HexCer 18:0;O2/22:1

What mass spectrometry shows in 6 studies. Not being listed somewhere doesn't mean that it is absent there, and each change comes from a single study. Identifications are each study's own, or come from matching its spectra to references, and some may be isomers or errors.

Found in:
basal ganglia (Mus musculus)	2 studies
cerebellum (Mus musculus)	2 studies
hypothalamus (Mus musculus)	2 studies
medulla (Mus musculus)	2 studies
midbrain (Mus musculus)	2 studies
pons (Mus musculus)	2 studies
thalamus (Mus musculus)	2 studies
cerebral cortex (Mus musculus)	1 study
hippocampus (Mus musculus)	1 study
olfactory bulb (Mus musculus)	1 study
lung (Mus musculus)	1 study
lung (Mus musculus with Mycobacterium tuberculosis)	1 study
liver (Mus musculus)	1 study
liver tumor (Mus musculus)	1 study
optic tectum (Xenopus laevis)	1 study

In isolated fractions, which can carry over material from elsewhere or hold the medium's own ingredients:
SK-MEL-28 cells, extracellular vesicles (Homo sapiens)	1 study

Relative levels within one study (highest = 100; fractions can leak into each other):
Mus musculus: medulla 100, pons 78, thalamus 50, cerebellum 49, down to cerebral cortex 25

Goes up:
12 weeks after Mycobacterium tuberculosis infection vs uninfected — lung of adult female BALB/c mice — 1.5-fold (n=5)

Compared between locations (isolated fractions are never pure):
cerebellum vs cerebral cortex — brain regions of 92-week-old wild-type C57BL/6N mice — 1.6-fold higher (n=16)